## Metabolites in unstimulated mouse bone marrow-derived macrophages, negative-mode LC-MS

Macrophages were grown from the bone marrow of wild-type mice by culturing it with M-CSF, supplied as L929 cell supernatant, and then left unstimulated. They served as the baseline for experiments in which macrophages engulfed E. coli. Cell pellets were extracted in cold methanol, acetonitrile and water, and the extracts were analysed by reversed-phase LC-MS in negative ion mode.

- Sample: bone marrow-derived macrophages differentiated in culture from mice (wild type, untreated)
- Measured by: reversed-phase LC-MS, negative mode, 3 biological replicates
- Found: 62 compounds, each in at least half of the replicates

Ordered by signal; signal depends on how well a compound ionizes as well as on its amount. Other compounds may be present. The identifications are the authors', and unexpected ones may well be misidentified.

| rank | metabolite |
| --- | --- |
| 1 | Palmitic acid |
| 2 | Taurine |
| 3 | Stearic acid |
| 4 | Glutathione |
| 5 | Itaconic acid |
| 6 | Oleic acid |
| 7 | Phosphoethanolamine |
| 8 | Myristic acid |
| 9 | Lactic acid |
| 10 | AMP |
| 11 | Malic acid |
| 12 | Lauric acid |
| 13 | Pyrophosphate |
| 14 | Caprylic acid |
| 15 | N-Acetylneuraminic acid |
| 16 | FA 20:4 |
| 17 | Docosapentaenoic acid |
| 18 | Ascorbic acid |
| 19 | 2-Oxoglutaric acid |
| 20 | 2-Hydroxyglutaric acid or Citramalic acid |
| 21 | Heptanoic acid |
| 22 | Caproic acid |
| 23 | Docosahexaenoic acid |
| 24 | Pyruvic acid |
| 25 | EPA |
| 26 | Glucose |
| 27 | UMP |
| 28 | Glycerophosphoethanolamine |
| 29 | Dimethylglycine |
| 30 | Linoleic acid |
| 31 | Dihomo-gamma-linolenic acid |
| 32 | Ribose 1-phosphate |
| 33 | Succinic acid |
| 34 | Hypoxanthine |
| 35 | trans-4-Hydroxyproline |
| 36 | 5,6-Dihydrothymine |
| 37 | IMP |
| 38 | Cysteinesulfinic acid |
| 39 | Cysteic acid |
| 40 | GMP |
| 41 | Cytidine |
| 42 | Fumaric acid |
| 43 | N-Glycolylneuraminic acid |
| 44 | Citric acid |
| 45 | Hypotaurine |
| 46 | UDP-N-acetylglucosamine |
| 47 | CMP |
| 48 | Glycerol 3-phosphate |
| 49 | ADP-ribose |
| 50 | UDP-glucose |
| 51 | Inosine |
| 52 | S-Glutathionylcysteine |
| 53 | 6-Phosphogluconolactone |
| 54 | Sedoheptulose 1-phosphate |
| 55 | Maltose |
| 56 | Glucosamine 1-phosphate |
| 57 | 3-Phosphonooxypyruvic acid |
| 58 | 2-Phosphoglyceric acid or 3-Phosphoglyceric acid |
| 59 | Arabitol |
| 60 | Mannitol |
| 61 | Glutathione disulfide |
| 62 | Argininosuccinic acid |

The saturated long-chain fatty acids palmitic and stearic acid, taurine and glutathione lead the list. Itaconate is also prominent. This TCA-cycle-derived metabolite is made by the enzyme ACOD1 (IRG1) and is typically associated with macrophage activation.